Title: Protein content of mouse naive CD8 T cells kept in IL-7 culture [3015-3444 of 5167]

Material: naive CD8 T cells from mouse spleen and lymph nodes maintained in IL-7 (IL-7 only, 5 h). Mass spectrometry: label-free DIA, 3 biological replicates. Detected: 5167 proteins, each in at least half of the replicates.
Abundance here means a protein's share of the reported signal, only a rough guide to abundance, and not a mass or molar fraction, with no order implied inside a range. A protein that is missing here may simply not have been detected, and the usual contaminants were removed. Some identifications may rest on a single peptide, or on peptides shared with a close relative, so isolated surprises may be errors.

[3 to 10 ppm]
Aaas (Aladin); Abcf3 (ATP-binding cassette sub-family F member 3); Abhd12 (Lysophosphatidylserine lipase ABHD12); Abhd16a (Phosphatidylserine lipase ABHD16A); Abt1 (Activator of basal transcription 1); Acadsb (Short/branched chain specific acyl-CoA dehydrogenase, mitochondrial); Acsl4 (Long-chain-fatty-acid--CoA ligase 4); Actr5 (Actin-related protein 5); Akap9 (A-kinase anchor protein 9); Akt2 (RAC-beta serine/threonine-protein kinase); Alad (Delta-aminolevulinic acid dehydratase); Aldh7a1 (Alpha-aminoadipic semialdehyde dehydrogenase); Anapc5 (Anaphase-promoting complex subunit 5); Ankrd13a (Ankyrin repeat domain-containing protein 13A); Ano6 (Anoctamin-6); Ap3d1 (AP-3 complex subunit delta-1); Apaf1 (Apoptotic protease-activating factor 1); Apoo (MICOS complex subunit Mic26); Arap1 (Arf-GAP with Rho-GAP domain, ANK repeat and PH domain-containing protein 1); Arb2a (Cotranscriptional regulator ARB2A); Arfgap1 (ADP-ribosylation factor GTPase-activating protein 1); Arid2 (AT-rich interactive domain-containing protein 2); Arl6ip6 (ADP-ribosylation factor-like protein 6-interacting protein 6); Armt1 (Damage-control phosphatase ARMT1); Arrb1 (Beta-arrestin-1).
Art2b (T-cell ecto-ADP-ribosyltransferase 2); As3mt (Arsenite methyltransferase); Asap1 (Arf-GAP with SH3 domain, ANK repeat and PH domain-containing protein 1); Atad1 (Outer mitochondrial transmembrane helix translocase); Atad2 (ATPase family AAA domain-containing protein 2); Ate1 (Arginyl-tRNA--protein transferase 1); Atg5 (Autophagy protein 5); Auh (Methylglutaconyl-CoA hydratase, mitochondrial); Aven (Cell death regulator Aven); Brcc3 (Lys-63-specific deubiquitinase BRCC36); Brd3 (Bromodomain-containing protein 3); Btf3l4 (Transcription factor BTF3 homolog 4); Camk1d (Calcium/calmodulin-dependent protein kinase type 1D); Cand2 (Cullin-associated NEDD8-dissociated protein 2); Card19 (Caspase recruitment domain-containing protein 19); Cars1 (Cysteine--tRNA ligase, cytoplasmic); Cblb (E3 ubiquitin-protein ligase CBL-B); Ccdc51 (Mitochondrial potassium channel); Ccdc88c (Protein Daple); Ccnh (Cyclin-H); Ccs (Copper chaperone for superoxide dismutase); Ccsap (Centriole, cilia and spindle-associated protein); Cd1d1 (Antigen-presenting glycoprotein CD1d1); Cd27 (CD27 antigen); Cdc16 (Cell division cycle protein 16 homolog).
Cdt1 (DNA replication factor Cdt1); Cebpz (CCAAT/enhancer-binding protein zeta); Cenpa (Histone H3-like centromeric protein A); Cenpc (Centromere protein C); Cep120 (Centrosomal protein of 120 kDa); Cep192 (Centrosomal protein 192); Cep350 (Centrosome-associated protein 350); Cep97 (Centrosomal protein of 97 kDa); Chchd2 (Coiled-coil-helix-coiled-coil-helix domain-containing protein 2); Chd1 (Chromodomain-helicase-DNA-binding protein 1); Chm (Rab proteins geranylgeranyltransferase component A 1); Chmp3 (Charged multivesicular body protein 3); Chrac1 (Chromatin accessibility complex protein 1); Ciapin1 (Anamorsin); Clptm1l (Lipid scramblase CLPTM1L); Clpx (ATP-dependent clpX-like chaperone, mitochondrial); Cmss1 (Protein CMSS1); Cnnm3 (Metal transporter CNNM3); Cnot11 (CCR4-NOT transcription complex subunit 11); Cnpy3 (Protein canopy homolog 3); Coa3 (Cytochrome c oxidase assembly factor 3 homolog, mitochondrial); Commd10 (COMM domain-containing protein 10); Comt (Catechol O-methyltransferase); Cops8 (COP9 signalosome complex subunit 8); Cpsf4 (Cleavage and polyadenylation specificity factor subunit 4).
Csnk1d (Casein kinase I isoform delta); Csnk2a2 (Casein kinase II subunit alpha'); Ctps1 (CTP synthase 1); Cwc25 (Pre-mRNA-splicing factor CWC25 homolog); Cwf19l2 (CWF19-like protein 2); Cxxc1 (CXXC-type zinc finger protein 1); Czib (CXXC motif containing zinc binding protein); Dap3 (Small ribosomal subunit protein mS29); Daxx (Death domain-associated protein 6); Dck (Deoxycytidine kinase); Ddx50 (ATP-dependent RNA helicase DDX50); Ddx54 (ATP-dependent RNA helicase DDX54); Dennd1c (DENN domain-containing protein 1C); Dennd4c (DENN domain-containing protein 4C); Dhfr (Dihydrofolate reductase); Dis3l2 (DIS3-like exonuclease 2); Dnajc1 (DnaJ homolog subfamily C member 1); Dok2 (Docking protein 2); Dph7 (Diphthine methyltransferase); Dtymk (Thymidylate kinase); Dvl2 (Segment polarity protein dishevelled homolog DVL-2); Eci2 (Enoyl-CoA delta isomerase 2); Eef1akmt1 (EEF1A lysine methyltransferase 1); Ehmt1 (Histone-lysine N-methyltransferase EHMT1); Eipr1 (EARP and GARP complex-interacting protein 1).
Elk4 (ETS domain-containing protein Elk-4); Eloc (Elongin-C); Elovl1 (Very long chain fatty acid elongase 1); Endog (Endonuclease G, mitochondrial); Erbin (Erbin); Ethe1 (Persulfide dioxygenase ETHE1, mitochondrial); Exoc5 (Exocyst complex component 5); Faf1 (FAS-associated factor 1); Fam114a2 (Protein FAM114A2); Fbxl20 (F-box/LRR-repeat protein 20); Fbxl8 (F-box/LRR-repeat protein 8); Fgfr1op2 (FGFR1 oncogene partner 2 homolog); Fhl3 (Four and a half LIM domains protein 3); Fkbp2 (Peptidyl-prolyl cis-trans isomerase FKBP2); Flad1 (FAD synthase); Flot1 (Flotillin-1); Fmr1 (Fragile X messenger ribonucleoprotein 1); Fnta (Protein farnesyltransferase/geranylgeranyltransferase type-1 subunit alpha); Fsaf1 (40S small subunit processome assembly factor 1); Galm (Galactose mutarotase); Galnt7 (N-acetylgalactosaminyltransferase 7); Galt (Galactose-1-phosphate uridylyltransferase); Gbe1 (1,4-alpha-glucan-branching enzyme); Gcc2 (GRIP and coiled-coil domain-containing protein 2); Gdpgp1 (GDP-D-glucose phosphorylase 1).
Ggh (Gamma-glutamyl hydrolase); Ggps1 (Geranylgeranyl pyrophosphate synthase); Gimap6 (GTPase IMAP family member 6); Glmn (Glomulin); Gmeb1 (Glucocorticoid modulatory element-binding protein 1); Gmeb2 (Glucocorticoid modulatory element-binding protein 2); Gna11 (Guanine nucleotide-binding protein subunit alpha-11); Gne (Bifunctional UDP-N-acetylglucosamine 2-epimerase/N-acetylmannosamine kinase); Gnl1 (Guanine nucleotide-binding protein-like 1); Gnl3l (Guanine nucleotide-binding protein-like 3-like protein); Gnpda2 (Glucosamine-6-phosphate deaminase 2); Gnpnat1 (Glucosamine 6-phosphate N-acetyltransferase); Golgb1 (Golgi autoantigen, golgin subfamily b, macrogolgin 1); Golm1 (Golgi membrane protein 1); Gpatch11 (G patch domain-containing protein 11); Gramd2b (GRAM domain-containing protein 2B); Gripap1 (GRIP1-associated protein 1); Gss (Glutathione synthetase); Gstk1 (Glutathione S-transferase kappa 1); Gstm1 (Glutathione S-transferase Mu 1); Gstt2 (Glutathione S-transferase theta-2); Gtf3c3 (General transcription factor IIIC, polypeptide 3); H6pd (GDH/6PGL endoplasmic bifunctional protein); Hacd2 (Very-long-chain (3R)-3-hydroxyacyl-CoA dehydratase 2); Hccs (Holocytochrome c-type synthase).
Hddc2 (5'-deoxynucleotidase HDDC2); Hexim1 (Protein HEXIM1); Hgh1 (Protein HGH1 homolog); Hira (Protein HIRA); Hook3 (Protein Hook homolog 3); Idi1 (Isopentenyl-diphosphate Delta-isomerase 1); Igfbp2 (Insulin-like growth factor-binding protein 2); Ilvbl (2-hydroxyacyl-CoA lyase 2); Ints11 (Integrator complex subunit 11); Ints2 (Integrator complex subunit 2); Ints7 (Integrator complex subunit 7); Ints8 (Integrator complex subunit 8); Irf2 (Interferon regulatory factor 2); Irf3 (Interferon regulatory factor 3); Irf9 (Interferon regulatory factor 9); Itga4 (Integrin alpha-4); Itgb3 (Integrin beta-3); Itprip (Inositol 1,4,5-trisphosphate receptor-interacting protein); Jagn1 (Protein jagunal homolog 1); Jaml (Junctional adhesion molecule-like); Kcmf1 (E3 ubiquitin-protein ligase KCMF1); Kctd10 (BTB/POZ domain-containing adapter for CUL3-mediated RhoA degradation protein 3); Kdm1a (Lysine-specific histone demethylase 1A); Kdm3a (Lysine-specific demethylase 3A); Khdc4 (KH homology domain-containing protein 4).
Khnyn (Protein KHNYN); Kiaa2013 (Uncharacterized protein KIAA2013); Kif19 (Kinesin-like protein KIF19); Kifc1 (Kinesin-like protein KIFC1); Kmt2a (Histone-lysine N-methyltransferase 2A); Larp4b (La-related protein 4B); Lcmt1 (Leucine carboxyl methyltransferase 1); Lemd3 (Inner nuclear membrane protein Man1); Leng8 (Leukocyte receptor cluster member 8 homolog); Limd1 (LIM domain-containing protein 1); Lmf1 (Lipase maturation factor 1); Lmf2 (Lipase maturation factor 2); LRWD1 (Leucine-rich repeat and WD repeat-containing protein 1); Ly6d (Lymphocyte antigen 6D); Maip1 (m-AAA protease-interacting protein 1, mitochondrial); Mak16 (Protein MAK16 homolog); Man2a1 (Alpha-mannosidase 2); Map2k6 (Dual specificity mitogen-activated protein kinase kinase 6); Map4k2 (Mitogen-activated protein kinase kinase kinase kinase 2); Mapk14 (Mitogen-activated protein kinase 14); Mcl1 (Induced myeloid leukemia cell differentiation protein Mcl-1 homolog); Mcm3ap (Germinal-center associated nuclear protein); Mecr (Enoyl-[acyl-carrier-protein] reductase, mitochondrial); Med17 (Mediator of RNA polymerase II transcription subunit 17); Mef2d (Myocyte-specific enhancer factor 2D).
Memo1 (Protein MEMO1); Mlycd (Malonyl-CoA decarboxylase, mitochondrial); Mmut (Methylmalonyl-CoA mutase, mitochondrial); Mpp1 (55 kDa erythrocyte membrane protein); Mre11 (Double-strand break repair protein MRE11); Mrpl19 (Large ribosomal subunit protein bL19m); Mrpl22 (Large ribosomal subunit protein uL22m); Mrpl39 (Large ribosomal subunit protein mL39); Mrpl41 (Large ribosomal subunit protein mL41); Mrpl58 (Large ribosomal subunit protein mL62); Mrps18a (Large ribosomal subunit protein mL66); Mrps22 (Small ribosomal subunit protein mS22); Mrps27 (Small ribosomal subunit protein mS27); Mrps7 (Small ribosomal subunit protein uS7m); Mrtfa (Myocardin-related transcription factor A); Msl1 (Male-specific lethal 1 homolog); Mthfd2 (Bifunctional methylenetetrahydrofolate dehydrogenase/cyclohydrolase, mitochondrial); Mtss1 (Protein MTSS 1); Myo5a (Unconventional myosin-Va); Naa25 (N-alpha-acetyltransferase 25, NatB auxiliary subunit); Naa30 (N-alpha-acetyltransferase 30); Nab2 (NGFI-A-binding protein 2); Nat2 (Arylamine N-acetyltransferase 2); Naxd (ATP-dependent (S)-NAD(P)H-hydrate dehydratase); Nbeal2 (Neurobeachin-like protein 2).
Ndrg3 (Protein NDRG3); Ndufaf3 (NADH dehydrogenase [ubiquinone] 1 alpha subcomplex assembly factor 3); Ndufaf5 (Arginine-hydroxylase NDUFAF5, mitochondrial); Ndufb5 (NADH dehydrogenase [ubiquinone] 1 beta subcomplex subunit 5, mitochondrial); Ndufs6 (NADH dehydrogenase [ubiquinone] iron-sulfur protein 6, mitochondrial); Ndufv3 (NADH dehydrogenase [ubiquinone] flavoprotein 3, mitochondrial); Nedd1 (Protein NEDD1); Nfatc2ip (NFATC2-interacting protein); Ngdn (Neuroguidin); Niban1 (Protein Niban 1); Nip7 (60S ribosome subunit biogenesis protein NIP7 homolog); Nipsnap3b (Protein NipSnap homolog 3B); Nisch (Nischarin); Nmd3 (60S ribosomal export protein NMD3); Noc3l (Nucleolar complex protein 3 homolog); Nol10 (Nucleolar protein 10); Nol7 (U3 small nucleolar RNA-associated protein NOL7); Npc1 (NPC intracellular cholesterol transporter 1); Nsmce1 (Non-structural maintenance of chromosomes element 1 homolog); Nsun5 (28S rRNA (cytosine-C(5))-methyltransferase); Nt5e (5'-nucleotidase); Osbpl8 (Oxysterol-binding protein-related protein 8); Oxnad1 (Oxidoreductase NAD-binding domain-containing protein 1); P01864 (Ig gamma-2A chain C region secreted form); Pag1 (Phosphoprotein associated with glycosphingolipid-enriched microdomains 1).
Papss1 (Bifunctional 3'-phosphoadenosine 5'-phosphosulfate synthase 1); Parg (Poly(ADP-ribose) glycohydrolase); Parp10 (Protein mono-ADP-ribosyltransferase PARP10); Pars2 (Probable proline--tRNA ligase, mitochondrial); Pbdc1 (Protein PBDC1); Pcyt2 (Ethanolamine-phosphate cytidylyltransferase); Pdcd6 (Programmed cell death protein 6); Pdpk1 (3-phosphoinositide-dependent protein kinase 1); Pex11b (Peroxisomal membrane protein 11B); Pex14 (Peroxisomal membrane protein PEX14); Pfdn6 (Prefoldin subunit 6); Pfkfb3 (6-phosphofructo-2-kinase/fructose-2,6-biphosphatase 3); Phf1 (PHD finger protein 1); Phf23 (PHD finger protein 23); Pias1 (E3 SUMO-protein ligase PIAS1); Pik3c3 (Phosphatidylinositol 3-kinase catalytic subunit type 3); Pip4k2c (Phosphatidylinositol 5-phosphate 4-kinase type-2 gamma); Pithd1 (PITH domain-containing protein 1); Pitpnc1 (Cytoplasmic phosphatidylinositol transfer protein 1); Plekhf2 (Pleckstrin homology domain-containing family F member 2); Pnpo (Pyridoxine-5'-phosphate oxidase); Poc1b (POC1 centriolar protein homolog B); Pole3 (DNA polymerase epsilon subunit 3); Polr1f (DNA-directed RNA polymerase I subunit RPA43); Polr3a (DNA-directed RNA polymerase subunit).
Ppcs (Phosphopantothenate--cysteine ligase); Ppip5k2 (Inositol hexakisphosphate and diphosphoinositol-pentakisphosphate kinase 2); Ppm1f (Protein phosphatase 1F); Ppp1r12c (Protein phosphatase 1 regulatory subunit 12C); Ppp1r2 (Protein phosphatase inhibitor 2); Prdm2 (PR domain-containing 2, with ZNF domain); Prkar2a (cAMP-dependent protein kinase type II-alpha regulatory subunit); Prkch (Protein kinase C eta type); Prkd3 (Serine/threonine-protein kinase D3); Prmt3 (Protein arginine N-methyltransferase 3); Prr14 (Proline-rich protein 14); Pten (Phosphatidylinositol 3,4,5-trisphosphate 3-phosphatase and dual-specificity protein phosphatase PTEN); Ptpn12 (Tyrosine-protein phosphatase non-receptor type 12); Ptpn22 (Tyrosine-protein phosphatase non-receptor type 22); Ptpn7 (Tyrosine-protein phosphatase non-receptor type 7); Ptprcap (Protein tyrosine phosphatase receptor type C-associated protein); Pts (6-pyruvoyl tetrahydrobiopterin synthase); Pus10 (tRNA pseudouridine synthase Pus10); Pwwp3a (PWWP domain-containing DNA repair factor 3A); Pygo2 (Pygopus 2); Q80WR5 (UPF0688 protein C1orf174 homolog); Q80X32 (UPF0461 protein C5orf24 homolog); Q91WE4 (UPF0729 protein C18orf32 homolog); Q9CRW3 (UPF0538 protein C2orf76 homolog); Rab37 (Ras-related protein Rab-37).
Rab3gap2 (Rab3 GTPase-activating protein non-catalytic subunit); Rab6b (Ras-related protein Rab-6B); Rabif (Guanine nucleotide exchange factor MSS4); Ramac (RNA guanine-N7 methyltransferase activating subunit); Rasa1 (RAS p21 protein activator 1); Rbl2 (Retinoblastoma-like protein 2); Rbms1 (RNA-binding motif, single-stranded-interacting protein 1); Rcn2 (Reticulocalbin-2); Resf1 (Retroelement silencing factor 1); Rfc4 (Replication factor C subunit 4); Rgs3 (Regulator of G-protein signaling 3); Rida (2-iminobutanoate/2-iminopropanoate deaminase); Rin3 (Ras and Rab interactor 3); Riox1 (Ribosomal oxygenase 1); Rnf126 (E3 ubiquitin-protein ligase RNF126); Rpap3 (RNA polymerase II-associated protein 3); Rpf1 (Ribosome production factor 1); Rps6ka5 (Ribosomal protein S6 kinase alpha-5); Rrm1 (Ribonucleoside-diphosphate reductase large subunit); Rsbn1l (Round spermatid basic protein 1-like); Runx1 (Runt-related transcription factor 1); Sap30bp (SAP30-binding protein); Sap30l (Histone deacetylase complex subunit SAP30L); Sar1b (Small COPII coat GTPase SAR1B); Scfd2 (Sec1 family domain-containing protein 2).
Sdad1 (Protein SDA1 homolog); Selenot (Thioredoxin reductase-like selenoprotein T); Serpinb6 (Serpin B6); Setd7 (Histone-lysine N-methyltransferase SETD7); Sfn (14-3-3 protein sigma); Sh3bgrl (Adapter Sh3bgrl); Sirt1 (NAD-dependent protein deacetylase sirtuin-1); Skic2 (Superkiller complex protein 2); Slc1a5 (Neutral amino acid transporter B(0)); Slc29a1 (Equilibrative nucleoside transporter 1); Slc30a7 (Zinc transporter 7); Slc39a7 (Zinc transporter SLC39A7); Slfn5 (Schlafen family member 5); Slmap (Sarcolemmal membrane-associated protein); Smarcd1 (SWI/SNF-related matrix-associated actin-dependent regulator of chromatin subfamily D member 1); Smg1 (Serine/threonine-protein kinase SMG1); Snap29 (Synaptosomal-associated protein 29); Snip1 (Smad nuclear-interacting protein 1); Snx17 (Sorting nexin-17); Sp140 (Sp140 nuclear body protein); Sptlc1 (Serine palmitoyltransferase 1); Ssr2 (Translocon-associated protein subunit beta); Ssr3 (Translocon-associated protein subunit gamma); Stam2 (Signal transducing adapter molecule 2); Strbp (Spermatid perinuclear RNA-binding protein).
Suds3 (Sin3 histone deacetylase corepressor complex component SDS3); Surf2 (Surfeit locus protein 2); Suv39h1 (Histone-lysine N-methyltransferase SUV39H1); Suz12 (Polycomb protein Suz12); Syne1 (Nesprin-1); Syne3 (Nesprin-3); Synj1 (Synaptojanin-1); Taf5 (Transcription initiation factor TFIID subunit 5); Taf5l (TAF5-like RNA polymerase II p300/CBP-associated factor-associated factor 65 kDa subunit 5L); Tanc1 (Protein TANC1); Tasor (Protein TASOR); Tax1bp1 (Tax1-binding protein 1 homolog); Tax1bp3 (Tax1-binding protein 3); Tbc1d17 (TBC1 domain family member 17); Tbk1 (Serine/threonine-protein kinase TBK1); Tbl2 (Transducin beta-like protein 2); Tbrg4 (FAST kinase domain-containing protein 4); Tcf20 (Transcription factor 20); Tcp11l2 (T-complex protein 11-like protein 2); Tdg (G/T mismatch-specific thymine DNA glycosylase); Tdrd3 (Tudor domain-containing protein 3); Timm10 (Mitochondrial import inner membrane translocase subunit Tim10); Tm6sf1 (Transmembrane 6 superfamily member 1); Tma16 (Translation machinery-associated protein 16); Tmem19 (Transmembrane protein 19).
Tmem230 (Transmembrane protein 230); Tmem245 (Transmembrane protein 245); Tmem30a (Cell cycle control protein 50A); Tmppe (Transmembrane protein with metallophosphoesterase domain); Tmprss13 (Transmembrane protease serine 13); Tmx4 (Thioredoxin-related transmembrane protein 4); Tnrc6b (Trinucleotide repeat-containing gene 6B protein); Tollip (Toll-interacting protein); Tor1b (Torsin-1B); Tradd (Tumor necrosis factor receptor type 1-associated DEATH domain protein); Traf2 (TNF receptor-associated factor 2); Tram1 (Translocating chain-associated membrane protein 1); Trappc12 (Trafficking protein particle complex subunit 12); Trappc13 (Trafficking protein particle complex subunit 13); Trappc2l (Trafficking protein particle complex subunit 2-like protein); Trappc3 (Trafficking protein particle complex subunit 3); Trappc8 (Trafficking protein particle complex 8); Trip11 (Thyroid hormone receptor interactor 11); Trpv2 (Transient receptor potential cation channel subfamily V member 2); Tsfm (Elongation factor Ts, mitochondrial); Tspan13 (Tetraspanin-13); Tsr2 (Pre-rRNA-processing protein TSR2 homolog); Tuba1c (Tubulin alpha-1C chain); Txndc5 (Thioredoxin domain-containing protein 5); Uap1l1 (UDP-N-acetylhexosamine pyrophosphorylase-like protein 1).
Ube2r2 (Ubiquitin-conjugating enzyme E2 R2); Ube4a (Ubiquitin conjugation factor E4 A); Ubr2 (E3 ubiquitin-protein ligase UBR2); Ufd1 (Ubiquitin recognition factor in ER-associated degradation protein 1); Uhrf2 (E3 ubiquitin-protein ligase UHRF2); Upf2 (Regulator of nonsense transcripts 2); Usf1 (Upstream stimulatory factor 1); Usf2 (Upstream stimulatory factor 2); Usp16 (Ubiquitin carboxyl-terminal hydrolase 16); Usp48 (Ubiquitin carboxyl-terminal hydrolase 48); Utp23 (rRNA-processing protein UTP23 homolog); Vamp8 (Vesicle-associated membrane protein 8); Vcl (Vinculin); Virma (Protein virilizer homolog); Vma22 (Vacuolar ATPase assembly protein VMA22); Vps35l (VPS35 endosomal protein-sorting factor-like); Vps45 (Vacuolar protein sorting-associated protein 45); Wars2 (Tryptophan--tRNA ligase, mitochondrial); Washc1 (WASH complex subunit 1); Wdr24 (GATOR2 complex protein WDR24); Wdr6 (tRNA (34-2'-O)-methyltransferase regulator WDR6); Wipi2 (WD repeat domain phosphoinositide-interacting protein 2); Ybx3 (Y-box-binding protein 3); Zer1 (Protein zer-1 homolog); Zfand6 (AN1-type zinc finger protein 6).
Zmym2 (Zinc finger MYM-type protein 2); Zmynd11 (Zinc finger MYND domain-containing protein 11); Znf143 (Zinc finger protein 143); Znf326 (DBIRD complex subunit ZNF326); Znf865 (Zinc finger protein 865).